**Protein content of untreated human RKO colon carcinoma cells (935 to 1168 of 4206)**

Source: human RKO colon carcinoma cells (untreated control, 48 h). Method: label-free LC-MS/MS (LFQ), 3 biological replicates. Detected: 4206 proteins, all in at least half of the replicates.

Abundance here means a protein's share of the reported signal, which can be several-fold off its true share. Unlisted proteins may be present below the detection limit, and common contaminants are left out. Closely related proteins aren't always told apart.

Synaptosomal-associated protein 23 (SNAP23): 150 ppm; Clathrin light chain B (CLTB): 150 ppm; Sodium/potassium-transporting ATPase subunit beta-3 (ATP1B3): 150 ppm; Inosine triphosphate pyrophosphatase (ITPA): 150 ppm; Serine/threonine-protein phosphatase 2A 65 kDa regulatory subunit A beta isoform (PPP2R1B): 150 ppm; Isocitrate dehydrogenase [NAD] subunit beta, mitochondrial (IDH3B): 150 ppm; Interferon-induced, double-stranded RNA-activated protein kinase (EIF2AK2): 150 ppm; Histone-binding protein RBBP7 (RBBP7): 150 ppm; Large proline-rich protein BAG6 (BAG6): 150 ppm; Coatomer subunit beta' (COPB2): 150 ppm; Vacuolar protein sorting-associated protein 4A (VPS4A): 150 ppm; Peptidyl-prolyl cis-trans isomerase FKBP3 (FKBP3): 150 ppm; Cleavage and polyadenylation specificity factor subunit 5 (NUDT21): 150 ppm; RNA-binding protein EWS (EWSR1): 150 ppm; ATP synthase peripheral stalk subunit F6, mitochondrial (ATP5PF): 150 ppm; Dual specificity mitogen-activated protein kinase kinase 1 (MAP2K1): 150 ppm; Double-stranded RNA-binding protein Staufen homolog 1 (STAU1): 150 ppm; Prefoldin subunit 3 (VBP1): 150 ppm; COP9 signalosome complex subunit 3 (COPS3): 150 ppm; Nuclear inhibitor of protein phosphatase 1 (PPP1R8): 150 ppm; Eukaryotic translation initiation factor 4E (EIF4E): 150 ppm; Glycerol-3-phosphate dehydrogenase, mitochondrial (GPD2): 150 ppm; Utrophin (UTRN): 150 ppm; Aminopeptidase B (RNPEP): 150 ppm; Ubiquilin-1 (UBQLN1): 150 ppm; Reticulocalbin-1 (RCN1): 150 ppm.
DNA fragmentation factor subunit alpha (DFFA): 150 ppm; Translin-associated protein X (TSNAX): 150 ppm; Zinc finger protein ZPR1 (ZPR1): 150 ppm; Host cell factor 1 (HCFC1): 150 ppm; Prolyl endopeptidase (PREP): 150 ppm; U4/U6 small nuclear ribonucleoprotein Prp31 (PRPF31): 140 ppm; 2',3'-cyclic-nucleotide 3'-phosphodiesterase (CNP): 140 ppm; Small glutamine-rich tetratricopeptide repeat-containing protein alpha (SGTA): 140 ppm; Ubiquitin-conjugating enzyme E2 K (UBE2K): 140 ppm; Importin subunit alpha-3 (KPNA4): 140 ppm; Calpain-2 catalytic subunit (CAPN2): 140 ppm; Protein DEK (DEK): 140 ppm; Replication factor C subunit 2 (RFC2): 140 ppm; Myosin-14 (MYH14): 140 ppm; Leucine-rich repeat flightless-interacting protein 1 (LRRFIP1): 140 ppm; Thymosin beta-4 (TMSB4X): 140 ppm; Isopentenyl-diphosphate Delta-isomerase 1 (IDI1): 140 ppm; AP-2 complex subunit beta (AP2B1): 140 ppm; Hydroxyacyl-coenzyme A dehydrogenase, mitochondrial (HADH): 140 ppm; Clathrin light chain A (CLTA): 140 ppm; Kinesin-like protein KIF11 (KIF11): 140 ppm; E3 ubiquitin-protein ligase BRE1A (RNF20): 140 ppm; Aminoacyl tRNA synthase complex-interacting multifunctional protein 2 (AIMP2): 140 ppm; pre-rRNA 2'-O-ribose RNA methyltransferase FTSJ3 (FTSJ3): 140 ppm; BOS complex subunit NOMO2 (NOMO2/NOMO1/NOMO3): 140 ppm; Chromobox protein homolog 1 (CBX1): 140 ppm.
Gelsolin (GSN): 140 ppm; Small ribosomal subunit protein mS27 (MRPS27): 140 ppm; Ribonucleoside-diphosphate reductase subunit M2 (RRM2): 140 ppm; Pyruvate dehydrogenase E1 component subunit beta, mitochondrial (PDHB): 140 ppm; STE20-like serine/threonine-protein kinase (SLK): 140 ppm; Huntingtin-interacting protein K (HYPK): 140 ppm; Myotrophin (MTPN): 140 ppm; 3-mercaptopyruvate sulfurtransferase (MPST): 140 ppm; Alkyldihydroxyacetonephosphate synthase, peroxisomal (AGPS): 140 ppm; Vesicle-associated membrane protein-associated protein A (VAPA): 140 ppm; U4/U6 small nuclear ribonucleoprotein Prp4 (PRPF4): 140 ppm; Phosphoribosyl pyrophosphate synthase-associated protein 2 (PRPSAP2): 140 ppm; Catenin delta-1 (CTNND1): 140 ppm; Peptidyl-prolyl cis-trans isomerase FKBP1A (FKBP1A): 140 ppm; Early endosome antigen 1 (EEA1): 140 ppm; Cell growth-regulating nucleolar protein (LYAR): 140 ppm; Jupiter microtubule associated homolog 2 (JPT2): 140 ppm; Golgi-specific brefeldin A-resistance guanine nucleotide exchange factor 1 (GBF1): 140 ppm; Aspartyl/asparaginyl beta-hydroxylase (ASPH): 140 ppm; Nuclear pore complex protein Nup205 (NUP205): 140 ppm; Spermatid perinuclear RNA-binding protein (STRBP): 140 ppm; Zinc phosphodiesterase ELAC protein 2 (ELAC2): 140 ppm; Isocitrate dehydrogenase [NADP] cytoplasmic (IDH1): 140 ppm; Mitotic checkpoint protein BUB3 (BUB3): 140 ppm; Ankyrin repeat and LEM domain-containing protein 2 (ANKLE2): 140 ppm; Spermine synthase (SMS): 140 ppm.
Unconventional myosin-Ic (MYO1C): 140 ppm; Cell division cycle and apoptosis regulator protein 1 (CCAR1): 140 ppm; Multifunctional methyltransferase subunit TRM112-like protein (TRMT112): 140 ppm; Myomegalin (PDE4DIP): 140 ppm; Cytochrome b5 type B (CYB5B): 140 ppm; 2',5'-phosphodiesterase 12 (PDE12): 130 ppm; Zinc finger CCCH-type antiviral protein 1 (ZC3HAV1): 130 ppm; Non-selective voltage-gated ion channel VDAC3 (VDAC3): 130 ppm; Isocitrate dehydrogenase [NAD] subunit alpha, mitochondrial (IDH3A): 130 ppm; SNW domain-containing protein 1 (SNW1): 130 ppm; Replication protein A 70 kDa DNA-binding subunit (RPA1): 130 ppm; UV excision repair protein RAD23 homolog B (RAD23B): 130 ppm; Sorting nexin-2 (SNX2): 130 ppm; Exosome complex exonuclease RRP44 (DIS3): 130 ppm; Dynein light chain roadblock-type 1 (DYNLRB1/DYNLRB2): 130 ppm; Ribosome biogenesis regulatory protein homolog (RRS1): 130 ppm; 4-trimethylaminobutyraldehyde dehydrogenase (ALDH9A1): 130 ppm; Peptidyl-prolyl cis-trans isomerase FKBP5 (FKBP5): 130 ppm; Endoplasmic reticulum resident protein 29 (ERP29): 130 ppm; Cytoplasmic aconitate hydratase (ACO1): 130 ppm; Methionine adenosyltransferase 2 subunit beta (MAT2B): 130 ppm; Thymidylate kinase (DTYMK): 130 ppm; Phosphoglucomutase-1 (PGM1): 130 ppm; Nuclear pore complex protein Nup214 (NUP214): 130 ppm; Mitochondrial import inner membrane translocase subunit TIM44 (TIMM44): 130 ppm; 3-ketoacyl-CoA thiolase, mitochondrial (ACAA2): 130 ppm.
Cytochrome c1, heme protein, mitochondrial (CYC1): 130 ppm; SUMO-conjugating enzyme UBC9 (UBE2I): 130 ppm; Cytochrome c oxidase subunit 5B, mitochondrial (COX5B): 130 ppm; Elongator complex protein 1 (ELP1): 130 ppm; Cytoplasmic dynein 1 intermediate chain 2 (DYNC1I2): 130 ppm; E3 ubiquitin/ISG15 ligase TRIM25 (TRIM25): 130 ppm; U3 small nucleolar RNA-associated protein 14 homolog A (UTP14A): 130 ppm; ATP-dependent RNA helicase DDX39A (DDX39A): 130 ppm; NADH dehydrogenase [ubiquinone] 1 alpha subcomplex subunit 13 (NDUFA13): 130 ppm; Sequestosome-1 (SQSTM1): 130 ppm; Protein flightless-1 homolog (FLII): 130 ppm; Prefoldin subunit 2 (PFDN2): 130 ppm; Splicing factor C9orf78 (C9orf78): 130 ppm; Serine/threonine-protein phosphatase 2A activator (PTPA): 130 ppm; U6 snRNA-associated Sm-like protein LSm8 (LSM8): 130 ppm; BOS complex subunit NCLN (NCLN): 130 ppm; Mitochondrial dicarboxylate carrier (SLC25A10): 130 ppm; Actin-related protein 2/3 complex subunit 3 (ARPC3): 130 ppm; Kinesin light chain 2 (KLC2): 130 ppm; Presequence protease, mitochondrial (PITRM1): 130 ppm; Alpha-taxilin (TXLNA): 130 ppm; ATPase GET3 (GET3): 130 ppm; Translocon-associated protein subunit delta (SSR4): 130 ppm; Translin (TSN): 130 ppm; Prefoldin subunit 1 (PFDN1): 130 ppm; U5 small nuclear ribonucleoprotein 40 kDa protein (SNRNP40): 130 ppm.
Transformer-2 protein homolog beta (TRA2B): 130 ppm; Pterin-4-alpha-carbinolamine dehydratase (PCBD1): 130 ppm; N-alpha-acetyltransferase 10 (NAA10): 130 ppm; RNA-binding protein RO60 (RO60): 130 ppm; Vacuolar protein sorting-associated protein 35 (VPS35): 130 ppm; Pescadillo homolog (PES1): 120 ppm; NAD(P)H-hydrate epimerase (NAXE): 120 ppm; Transcription elongation factor SPT6 (SUPT6H): 120 ppm; Protein NipSnap homolog 1 (NIPSNAP1): 120 ppm; ATP-dependent RNA helicase DHX30 (DHX30): 120 ppm; Ribosomal RNA processing protein 1 homolog B (RRP1B): 120 ppm; Signal transducing adapter molecule 1 (STAM): 120 ppm; DnaJ homolog subfamily B member 11 (DNAJB11): 120 ppm; Actin-like protein 6A (ACTL6A): 120 ppm; ATP synthase F(1) complex subunit gamma, mitochondrial (ATP5F1C): 120 ppm; DNA-directed RNA polymerase II subunit RPB3 (POLR2C): 120 ppm; Coronin-1B (CORO1B): 120 ppm; Nuclear pore complex protein Nup50 (NUP50): 120 ppm; Xaa-Pro aminopeptidase 1 (XPNPEP1): 120 ppm; V-type proton ATPase subunit E 1 (ATP6V1E1): 120 ppm; Heat shock 70 kDa protein 14 (HSPA14): 120 ppm; mRNA turnover protein 4 homolog (MRTO4): 120 ppm; Oxysterol-binding protein 1 (OSBP): 120 ppm; Large ribosomal subunit protein eL20 (RPL18A): 120 ppm; Golgin subfamily B member 1 (GOLGB1): 120 ppm; CCHC-type zinc finger nucleic acid binding protein (CNBP): 120 ppm.
Vacuolar protein sorting-associated protein 4B (VPS4B): 120 ppm; Sorting nexin-6 (SNX6): 120 ppm; Probable rRNA-processing protein EBP2 (EBNA1BP2): 120 ppm; Protein TFG (TFG): 120 ppm; Liprin-beta-1 (PPFIBP1): 120 ppm; General transcription factor IIF subunit 1 (GTF2F1): 120 ppm; Ribonucleases P/MRP protein subunit POP1 (POP1): 120 ppm; AH receptor-interacting protein (AIP): 120 ppm; Mitochondrial disaggregase (CLPB): 120 ppm; Phosphopentomutase (PGM2): 120 ppm; Alpha-soluble NSF attachment protein (NAPA): 120 ppm; Serine/threonine-protein phosphatase 2A 55 kDa regulatory subunit B alpha isoform (PPP2R2A): 120 ppm; Bystin (BYSL): 120 ppm; Probable ATP-dependent RNA helicase DDX23 (DDX23): 120 ppm; Neurolysin, mitochondrial (NLN): 120 ppm; Tubulin gamma-1 chain (TUBG1/TUBG2): 120 ppm; Condensin complex subunit 2 (NCAPH): 120 ppm; Large ribosomal subunit protein eL38 (RPL38): 120 ppm; Insulin-like growth factor 2 mRNA-binding protein 2 (IGF2BP2): 120 ppm; Tight junction protein 1 (TJP1): 120 ppm; Lymphoid-specific helicase (HELLS): 120 ppm; Cytochrome b-c1 complex subunit 7 (UQCRB): 120 ppm; Interleukin-1 receptor-associated kinase 4 (IRAK4): 120 ppm; Serpin B6 (SERPINB6): 120 ppm; Beta-catenin-like protein 1 (CTNNBL1): 120 ppm; Ubiquitin-conjugating enzyme E2 D3 (UBE2D3/UBE2D2): 120 ppm.
N(G),N(G)-dimethylarginine dimethylaminohydrolase 1 (DDAH1): 120 ppm; Actin-related protein 2/3 complex subunit 5-like protein (ARPC5L): 120 ppm; Protein AATF (AATF): 120 ppm; Splicing factor 3A subunit 2 (SF3A2): 120 ppm; Dihydrolipoyllysine-residue acetyltransferase component of pyruvate dehydrogenase complex, mitochondrial (DLAT): 120 ppm; Developmentally-regulated GTP-binding protein 1 (DRG1): 110 ppm; Vitellogenin domain-containing protein (LOC400499): 110 ppm; Mediator of RNA polymerase II transcription subunit 15 (MED15): 110 ppm; Ankyrin repeat domain-containing protein 17 (ANKRD17): 110 ppm; Large ribosomal subunit protein eL34 (RPL34): 110 ppm; Polymerase delta-interacting protein 3 (POLDIP3): 110 ppm; Protein PRRC1 (PRRC1): 110 ppm; RNA-binding protein 28 (RBM28): 110 ppm; UDP-N-acetylhexosamine pyrophosphorylase (UAP1): 110 ppm; Nitric oxide synthase-interacting protein (NOSIP): 110 ppm; NAD(P)H dehydrogenase [quinone] 1 (NQO1): 110 ppm; Hsp70-binding protein 1 (HSPBP1): 110 ppm; Serine palmitoyltransferase 1 (SPTLC1): 110 ppm; Drebrin-like protein (DBNL): 110 ppm; Importin subunit alpha-7 (KPNA6): 110 ppm; Mitochondrial import receptor subunit TOM22 homolog (TOMM22): 110 ppm; Methylthioribose-1-phosphate isomerase (MRI1): 110 ppm; Large ribosomal subunit protein eL33 (RPL35A): 110 ppm; Dynein light chain 1, cytoplasmic (DYNLL1): 110 ppm; Caveolae-associated protein 1 (CAVIN1): 110 ppm; Protein phosphatase 1 regulatory subunit 7 (PPP1R7): 110 ppm.
HEAT repeat-containing protein 1 (HEATR1): 110 ppm; Casein kinase II subunit beta (CSNK2B): 110 ppm; Tropomodulin-3 (TMOD3): 110 ppm; Torsin-1A-interacting protein 2 (TOR1AIP2): 110 ppm; Sideroflexin-1 (SFXN1): 110 ppm; Glutathione S-transferase Mu 3 (GSTM3): 110 ppm; Methylcrotonoyl-CoA carboxylase beta chain, mitochondrial (MCCC2): 110 ppm; Peroxisomal acyl-coenzyme A oxidase 1 (ACOX1): 110 ppm; NADH dehydrogenase [ubiquinone] 1 alpha subcomplex subunit 5 (NDUFA5): 110 ppm; 3-ketoacyl-CoA thiolase, peroxisomal (ACAA1): 110 ppm; Protein enabled homolog (ENAH): 110 ppm; Keratin, type I cytoskeletal 18 (KRT18): 110 ppm; NADPH--cytochrome P450 reductase (POR): 110 ppm; Adipocyte plasma membrane-associated protein (APMAP): 110 ppm; Destrin (DSTN): 110 ppm; Medium-chain specific acyl-CoA dehydrogenase, mitochondrial (ACADM): 110 ppm; General transcription factor IIF subunit 2 (GTF2F2): 110 ppm; Nuclear pore complex protein Nup133 (NUP133): 110 ppm; Peptidyl-prolyl cis-trans isomerase NIMA-interacting 1 (PIN1): 110 ppm; CD2-associated protein (CD2AP): 110 ppm; Signal recognition particle receptor subunit beta (SRPRB): 110 ppm; Kinesin-like protein KIF2C (KIF2C): 110 ppm; C-terminal-binding protein 1 (CTBP1): 110 ppm; Histone H2A type 2-B (H2AC21): 110 ppm; Cytochrome c oxidase subunit 6B1 (COX6B1): 110 ppm; Acylglycerol kinase, mitochondrial (AGK): 110 ppm.